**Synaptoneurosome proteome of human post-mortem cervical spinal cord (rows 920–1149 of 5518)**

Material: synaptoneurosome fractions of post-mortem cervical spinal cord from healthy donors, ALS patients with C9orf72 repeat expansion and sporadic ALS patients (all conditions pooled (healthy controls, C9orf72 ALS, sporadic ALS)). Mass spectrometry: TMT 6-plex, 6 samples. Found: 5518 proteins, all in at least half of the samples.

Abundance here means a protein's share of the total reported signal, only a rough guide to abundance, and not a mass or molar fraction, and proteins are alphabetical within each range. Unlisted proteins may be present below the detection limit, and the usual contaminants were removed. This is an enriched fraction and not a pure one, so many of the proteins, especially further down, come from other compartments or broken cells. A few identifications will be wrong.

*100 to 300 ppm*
gene name	protein id	protein	known location
ABCA8	O94911	ABC-type organic anion transporter ABCA8	cell membrane and basolateral cell membrane
ACADM	P11310	Medium-chain specific acyl-CoA dehydrogenase, mitochondrial	mitochondrion
ACOX1	Q15067	Peroxisomal acyl-coenzyme A oxidase 1	peroxisome
ACSL3	O95573	Fatty acid CoA ligase Acsl3	mitochondrion and peroxisome
ACTR3	P61158	Actin-related protein 3	cytoplasm and cytoskeleton
ACYP2	P14621	Acylphosphatase-2	
AHSA1	O95433	Activator of 90 kDa heat shock protein ATPase homolog 1	cytoplasm and cytosol
ANXA7	P20073	Annexin A7	
AP1G1	O43747	AP-1 complex subunit gamma-1	Golgi and cytoplasmic vesicle
APMAP	Q9HDC9	Adipocyte plasma membrane-associated protein	membrane
AQP4	P55087	Aquaporin-4	cell membrane and basolateral cell membrane
ARL6IP5	O75915	PRA1 family protein 3	endoplasmic reticulum and cell membrane
ARL8A	Q96BM9	ADP-ribosylation factor-like protein 8A	late endosome membrane and lysosome
ASPH	Q12797	Aspartyl/asparaginyl beta-hydroxylase	endoplasmic reticulum and sarcoplasmic reticulum membrane
ASRGL1	Q7L266	Isoaspartyl peptidase/L-asparaginase	cytoplasm
ATAD3A	Q9NVI7	ATPase family AAA domain-containing protein 3A	mitochondrion
ATP6V1G2	O95670	V-type proton ATPase subunit G 2	melanosome and cytoplasmic vesicle
BLVRA	P53004	Biliverdin reductase A	cytoplasm and cytosol
CALU	O43852	Calumenin	endoplasmic reticulum and Golgi
CAPS	Q13938	Calcyphosin	cytoplasm
CAPZB	P47756	F-actin-capping protein subunit beta	cytoplasm and cytoskeleton
CASKIN1	Q8WXD9	Caskin-1	cytoplasm
CC2D1B	Q5T0F9	Coiled-coil and C2 domain-containing protein 1B	nucleus
CCDC6	Q16204	Coiled-coil domain-containing protein 6	cytoplasm and cytoskeleton
CCDC88A	Q3V6T2	Girdin	cell membrane and cytoplasm
CD59	P13987	CD59 glycoprotein	cell membrane and secreted
CD81	P60033	CD81 antigen	cell membrane and basolateral cell membrane
CDK18	Q07002	Cyclin-dependent kinase 18	
CELSR2	Q9HCU4	Cadherin EGF LAG seven-pass G-type receptor 2	cell membrane
CFL2	Q9Y281	Cofilin-2	nucleus and cytoplasm
CHL1	O00533	Neural cell adhesion molecule L1-like protein	cell membrane and secreted
CLTB	P09497	Clathrin light chain B	cytoplasmic vesicle membrane and membrane
CMPK1	P30085	UMP-CMP kinase	nucleus and cytoplasm
CMTM5	Q96DZ9	CKLF-like MARVEL transmembrane domain-containing protein 5	membrane
CNN3	Q15417	Calponin-3	
COPB2	P35606	Coatomer subunit beta'	cytoplasm and cytosol
COPS5	Q92905	COP9 signalosome complex subunit 5	cytoplasm and cytosol
COPS6	Q7L5N1	COP9 signalosome complex subunit 6	nucleus and cytoplasm
COTL1	Q14019	Coactosin-like protein	cytoplasm and cytoskeleton
COX6A1	P12074	Cytochrome c oxidase subunit 6A1, mitochondrial	mitochondrion
COX6C	P09669	Cytochrome c oxidase subunit 6C	mitochondrion
CRKL	P46109	Crk-like protein	
CSNK2A1/CSNK2A3	P68400	Casein kinase II subunit alpha	nucleus
CSRP1	P21291	Cysteine and glycine-rich protein 1	nucleus
CST3	P01034	Cystatin-C	secreted
CTPS2	Q9NRF8	CTP synthase 2	
CUL3	Q13618	Cullin-3	nucleus and Golgi
CYRIB	Q9NUQ9	CYFIP-related Rac1 interactor B	membrane and mitochondrion
DAO	P14920	D-amino-acid oxidase	peroxisome and cytoplasm
DBT	P11182	Lipoamide acyltransferase component of branched-chain alpha-keto acid dehydrogenase complex, mitochondrial	mitochondrion
DCLK2	Q8N568	Serine/threonine-protein kinase DCLK2	cytoplasm and cytoskeleton
DCTN3	O75935	Dynactin subunit 3	cytoplasm and cytoskeleton
DDX39B	Q13838	Spliceosome RNA helicase DDX39B	nucleus and cytoplasm
DLG1	Q12959	Disks large homolog 1	cell membrane and basolateral cell membrane
DLST	P36957	Dihydrolipoyllysine-residue succinyltransferase component of 2-oxoglutarate dehydrogenase complex, mitochondrial	mitochondrion and nucleus
DNAJA4	Q8WW22	DnaJ homolog subfamily A member 4	membrane
DNAJC13	O75165	DnaJ homolog subfamily C member 13	early endosome and early endosome membrane
DNM3	Q9UQ16	Dynamin-3	cytoplasm and cytoskeleton
DOCK1	Q14185	Dedicator of cytokinesis protein 1	cytoplasm and membrane
DOCK4	Q8N1I0	Dedicator of cytokinesis protein 4	cell membrane and cell projection
DOCK5	Q9H7D0	Dedicator of cytokinesis protein 5	cytoplasm and cell membrane
DPP3	Q9NY33	Dipeptidyl peptidase 3	cytoplasm and cytosol
DUSP3	P51452	Dual specificity protein phosphatase 3	nucleus and cytoplasm
DYNLRB1	Q9NP97	Dynein light chain roadblock-type 1	cytoplasm and cytoskeleton
ECI2	O75521	Enoyl-CoA delta isomerase 2	mitochondrion and peroxisome
EIF2S3/EIF2S3B	P41091	Eukaryotic translation initiation factor 2 subunit 3	cytoplasm and cytosol
EIF3C/EIF3CL	Q99613	Eukaryotic translation initiation factor 3 subunit C	cytoplasm
EIF4G1	Q04637	Eukaryotic translation initiation factor 4 gamma 1	cytoplasm and nucleus
EIF4G2	P78344	Eukaryotic translation initiation factor 4 gamma 2	
ELMO1	Q92556	Engulfment and cell motility protein 1	cytoplasm and cell membrane
ELOB	Q15370	Elongin-B	nucleus
ERMP1	Q7Z2K6	Endoplasmic reticulum metallopeptidase 1	endoplasmic reticulum
ERP44	Q9BS26	Endoplasmic reticulum resident protein 44	endoplasmic reticulum
EXOC1	Q9NV70	Exocyst complex component 1	midbody and midbody ring
EXOC4	Q96A65	Exocyst complex component 4	midbody and midbody ring
EXOC7	Q9UPT5	Exocyst complex component 7	cytoplasm and cytosol
FA2H	Q7L5A8	Fatty acid 2-hydroxylase	endoplasmic reticulum and microsome membrane
FAHD1	Q6P587	Oxaloacetate tautomerase FAHD1, mitochondrial	mitochondrion and cytoplasm
FAM162A	Q96A26	Protein FAM162A	mitochondrion
FAM171A1	Q5VUB5	Protein FAM171A1	cell membrane
FARSB	Q9NSD9	Phenylalanine--tRNA ligase beta subunit	cytoplasm
FDXR	P22570	NADPH:adrenodoxin oxidoreductase, mitochondrial	mitochondrion
FGA	P02671	Fibrinogen alpha chain	secreted
FGB	P02675	Fibrinogen beta chain	secreted
FKBP2	P26885	Peptidyl-prolyl cis-trans isomerase FKBP2	endoplasmic reticulum
FKBP3	Q00688	Peptidyl-prolyl cis-trans isomerase FKBP3	nucleus
GAP43	P17677	Neuromodulin	cell membrane and cell projection
GARS1	P41250	Glycine--tRNA ligase	cytoplasm and cell projection
GBE1	Q04446	1,4-alpha-glucan-branching enzyme	
GC	P02774	Vitamin D-binding protein	secreted
GCN1	Q92616	Stalled ribosome sensor GCN1	cytoplasm
GGT5	P36269	Glutathione hydrolase 5 proenzyme	membrane
GK/GK3	P32189	Glycerol kinase	mitochondrion and nucleus
GNL1	P36915	Guanine nucleotide-binding protein-like 1	
GNPDA1	P46926	Glucosamine-6-phosphate deaminase 1	cytoplasm
GPD1L	Q8N335	Glycerol-3-phosphate dehydrogenase 1-like protein	cytoplasm
GPR37L1	O60883	G-protein coupled receptor 37-like 1	cell membrane and cell projection
GSTT1	P30711	Glutathione S-transferase theta-1	cytoplasm
HARS1	P12081	Histidine--tRNA ligase, cytoplasmic	cytoplasm
HIBADH	P31937	3-hydroxyisobutyrate dehydrogenase, mitochondrial	mitochondrion
HINT3	Q9NQE9	Adenosine 5'-monophosphoramidase HINT3	cytoplasm and nucleus
HNRNPA0	Q13151	Heterogeneous nuclear ribonucleoprotein A0	nucleus
HSPB8	Q9UJY1	Heat shock protein beta-8	cytoplasm and nucleus
ILF2	Q12905	Interleukin enhancer-binding factor 2	nucleus and nucleolus
ILVBL	A1L0T0	2-hydroxyacyl-CoA lyase 2	endoplasmic reticulum
IMPA1	P29218	Inositol monophosphatase 1	cytoplasm
IST1	P53990	IST1 homolog	cytoplasmic vesicle and cytoplasm
KBTBD11	O94819	Kelch repeat and BTB domain-containing protein 11	
KCNAB2	Q13303	Voltage-gated potassium channel subunit beta-2	cytoplasm and membrane
LGALS3	P17931	Galectin-3	cytoplasm and nucleus
LGI3	Q8N145	Leucine-rich repeat LGI family member 3	secreted and cytoplasmic vesicle
LHPP	Q9H008	Phospholysine phosphohistidine inorganic pyrophosphate phosphatase	cytoplasm and nucleus
LIMCH1	Q9UPQ0	LIM and calponin homology domains-containing protein 1	cytoplasm and cytoskeleton
LMNB2	Q03252	Lamin-B2	nucleus
LRRC47	Q8N1G4	Leucine-rich repeat-containing protein 47	
LRRC8A	Q8IWT6	Volume-regulated anion channel subunit LRRC8A	cell membrane and lysosome
LYPLAL1	Q5VWZ2	Lysophospholipase-like protein 1	cytoplasm and cytosol
MAP2K1	Q02750	Dual specificity mitogen-activated protein kinase kinase 1	cytoplasm and cytoskeleton
MAPK8IP3	Q9UPT6	C-Jun-amino-terminal kinase-interacting protein 3	cytoplasm and Golgi
MGLL	Q99685	Monoglyceride lipase	cytoplasm and cytosol
MLC1	Q15049	Membrane protein MLC1	membrane and cell membrane
MPDZ	O75970	Multiple PDZ domain protein	cell membrane and apical cell membrane
MRAS	O14807	Ras-related protein M-Ras	cell membrane
MTCH2	Q9Y6C9	Mitochondrial carrier homolog 2	mitochondrion
MTMR10	Q9NXD2	Myotubularin-related protein 10	
MTOR	P42345	Serine/threonine-protein kinase mTOR	lysosome and endoplasmic reticulum
MVK	Q03426	Mevalonate kinase	cytoplasm and peroxisome
MYDGF	Q969H8	Myeloid-derived growth factor	secreted and endoplasmic reticulum
MYL6	P60660	Myosin light polypeptide 6	
NAP1L4	Q99733	Nucleosome assembly protein 1-like 4	nucleus and cytoplasm
NARS1	O43776	Asparagine--tRNA ligase, cytoplasmic	cytoplasm
NDRG1	Q92597	Protein NDRG1	cytoplasm and cytosol
NDUFA7	O95182	NADH dehydrogenase [ubiquinone] 1 alpha subcomplex subunit 7	mitochondrion
NDUFA8	P51970	NADH dehydrogenase [ubiquinone] 1 alpha subcomplex subunit 8	mitochondrion
NDUFS3	O75489	NADH dehydrogenase [ubiquinone] iron-sulfur protein 3, mitochondrial	mitochondrion
NDUFV2	P19404	NADH dehydrogenase [ubiquinone] flavoprotein 2, mitochondrial	mitochondrion
NIPSNAP3A	Q9UFN0	Protein NipSnap homolog 3A	cytoplasm and cytosol
NPM1	P06748	Nucleophosmin	nucleus and nucleolus
OGFRL1	Q5TC84	Opioid growth factor receptor-like protein 1	
OGT	O15294	UDP-N-acetylglucosamine--peptide N-acetylglucosaminyltransferase 110 kDa subunit	nucleus and cytoplasm
PA2G4	Q9UQ80	Proliferation-associated protein 2G4	cytoplasm and nucleus
PAK2	Q13177	Serine/threonine-protein kinase PAK 2	cytoplasm and nucleus
PALS2	Q9NZW5	Protein PALS2	membrane
PARP1	P09874	Poly [ADP-ribose] polymerase 1	chromosome and nucleus
PFKFB2	O60825	6-phosphofructo-2-kinase/fructose-2,6-bisphosphatase 2	
PGM2L1	Q6PCE3	Glucose 1,6-bisphosphate synthase	cytoplasm and cytosol
PITPNC1	Q9UKF7	Cytoplasmic phosphatidylinositol transfer protein 1	cytoplasm
PITRM1	Q5JRX3	Presequence protease, mitochondrial	mitochondrion
PLPP3	O14495	Phospholipid phosphatase 3	cell membrane and basolateral cell membrane
PMVK	Q15126	Phosphomevalonate kinase	cytoplasm and cytosol
PPME1	Q9Y570	Protein phosphatase methylesterase 1	
PPP2CA	P67775	Serine/threonine-protein phosphatase 2A catalytic subunit alpha isoform	cytoplasm and nucleus
PPP2R2A	P63151	Serine/threonine-protein phosphatase 2A 55 kDa regulatory subunit B alpha isoform	
PREPL	Q4J6C6	Prolyl endopeptidase-like	cytoplasm and cytosol
PRKACB	P22694	cAMP-dependent protein kinase catalytic subunit beta	cytoplasm and cell membrane
PRKCB	P05771	Protein kinase C beta type	cytoplasm and nucleus
PRXL2A	Q9BRX8	Peroxiredoxin-like 2A	cytoplasm and secreted
PSMA5	P28066	Proteasome subunit alpha type-5	cytoplasm and nucleus
PSMA6	P60900	Proteasome subunit alpha type-6	cytoplasm and nucleus
PSMC1	P62191	26S proteasome regulatory subunit 4	cytoplasm and nucleus
PSMC4	P43686	26S proteasome regulatory subunit 6B	cytoplasm and nucleus
PSMC6	P62333	26S proteasome regulatory subunit 10B	cytoplasm and nucleus
PSMD5	Q16401	26S proteasome non-ATPase regulatory subunit 5	
PSMD7	P51665	26S proteasome non-ATPase regulatory subunit 7	
PTGDS	P41222	Prostaglandin-H2 D-isomerase	rough endoplasmic reticulum and nucleus
PTPRD	P23468	Receptor-type tyrosine-protein phosphatase delta	membrane
QPRT	Q15274	Nicotinate-nucleotide pyrophosphorylase [carboxylating]	
RAB31	Q13636	Ras-related protein Rab-31	Golgi and early endosome
RAB35	Q15286	Ras-related protein Rab-35	cell membrane and membrane
RAB5C	P51148	Ras-related protein Rab-5C	cell membrane and early endosome membrane
RAB6A	P20340	Ras-related protein Rab-6A	Golgi and cytoplasmic vesicle
RABGAP1	Q9Y3P9	Rab GTPase-activating protein 1	cytoplasm and cytosol
RARS1	P54136	Arginine--tRNA ligase, cytoplasmic	cytoplasm and cytosol
RBP1	P09455	Retinol-binding protein 1	cytoplasm and lipid droplet
RDH11	Q8TC12	Retinol dehydrogenase 11	endoplasmic reticulum
RNPEP	Q9H4A4	Aminopeptidase B	secreted
RO60	P10155	RNA-binding protein RO60	cytoplasm
ROCK2	O75116	Rho-associated protein kinase 2	cytoplasm and cell membrane
RPL13A	P40429	Large ribosomal subunit protein uL13	cytoplasm
RPL18A	Q02543	Large ribosomal subunit protein eL20	cytoplasm
RPL21	P46778	Large ribosomal subunit protein eL21	cytoplasm and cytosol
RPL31	P62899	Large ribosomal subunit protein eL31	cytoplasm
RPL37A	P61513	Large ribosomal subunit protein eL43	cytoplasm
RPL6	Q02878	Large ribosomal subunit protein eL6	cytoplasm and cytosol
RPL7	P18124	Large ribosomal subunit protein uL30	cytoplasm
RPL8	P62917	Large ribosomal subunit protein uL2	cytoplasm
RPL9	P32969	Large ribosomal subunit protein uL6	cytoplasm
RPN2	P04844	Dolichyl-diphosphooligosaccharide--protein glycosyltransferase subunit 2	endoplasmic reticulum
RPS24	P62847	Small ribosomal subunit protein eS24	cytoplasm and nucleus
RTCA	O00442	RNA 3'-terminal phosphate cyclase	nucleus and nucleoplasm
RUVBL2	Q9Y230	RuvB-like 2	nucleus and nucleoplasm
SBF2	Q86WG5	Myotubularin-related protein 13	cytoplasm and perinuclear region
SEC22B	O75396	Vesicle-trafficking protein SEC22b	endoplasmic reticulum and Golgi
SEC62	Q99442	Translocation protein SEC62	endoplasmic reticulum
SERPINB1	P30740	Leukocyte elastase inhibitor	secreted and cytoplasm
SFN	P31947	14-3-3 protein sigma	cytoplasm and nucleus
SFXN3	Q9BWM7	Sideroflexin-3	mitochondrion
SH3BGRL	O75368	Adapter SH3BGRL	cytoplasm and cytosol
SH3GLB2	Q9NR46	Endophilin-B2	cytoplasm
SLC25A22	Q9H936	Mitochondrial glutamate carrier 1	mitochondrion
SLC27A1	Q6PCB7	Long-chain fatty acid transport protein 1	cell membrane and endomembrane system
SLC2A1	P11166	Solute carrier family 2, facilitated glucose transporter member 1	cell membrane and melanosome
SPARC	P09486	SPARC	secreted and extracellular space
SPTBN4	Q9H254	Spectrin beta chain, non-erythrocytic 4	cytoplasm and cytoskeleton
STRAP	Q9Y3F4	Serine-threonine kinase receptor-associated protein	cytoplasm and nucleus
TAGLN3	Q9UI15	Transgelin-3	
TBC1D17	Q9HA65	TBC1 domain family member 17	cytoplasmic vesicle and autophagosome
TBC1D9B	Q66K14	TBC1 domain family member 9B	membrane
TBCA	O75347	Tubulin-specific chaperone A	cytoplasm and cytoskeleton
TBCB	Q99426	Tubulin-folding cofactor B	cytoplasm and cytoskeleton
TJP1	Q07157	Tight junction protein 1	cell membrane and cell junction
TMEM43	Q9BTV4	Transmembrane protein 43	endoplasmic reticulum and nucleus
TNPO1	Q92973	Transportin-1	cytoplasm and nucleus
TPP2	P29144	Tripeptidyl-peptidase 2	cytoplasm and nucleus
TPT1	P13693	Translationally-controlled tumor protein	cytoplasm
TRIM25	Q14258	E3 ubiquitin/ISG15 ligase TRIM25	cytoplasm and stress granule
TSG101	Q99816	Tumor susceptibility gene 101 protein	cytoplasm and early endosome membrane
TSN	Q15631	Translin	cytoplasm and nucleus
TXNRD1	Q16881	Thioredoxin reductase 1, cytoplasmic	cytoplasm and nucleus
UBE2M	P61081	NEDD8-conjugating enzyme Ubc12	
UQCRB	P14927	Cytochrome b-c1 complex subunit 7	mitochondrion
USP47	Q96K76	Ubiquitin carboxyl-terminal hydrolase 47	cytoplasm
VARS1	P26640	Valine--tRNA ligase	
VPS26A	O75436	Vacuolar protein sorting-associated protein 26A	cytoplasm and endosome membrane
VPS26B	Q4G0F5	Vacuolar protein sorting-associated protein 26B	cytoplasm and membrane
VWA8	A3KMH1	von Willebrand factor A domain-containing protein 8	mitochondrion and peroxisome
WASHC5	Q12768	WASH complex subunit 5	cytoplasm and cytosol
WDR44	Q5JSH3	WD repeat-containing protein 44	cytoplasm and cytosol
XPNPEP1	Q9NQW7	Xaa-Pro aminopeptidase 1	cytoplasm and cytosol
YKT6	O15498	Synaptobrevin homolog YKT6	cytoplasm and cytosol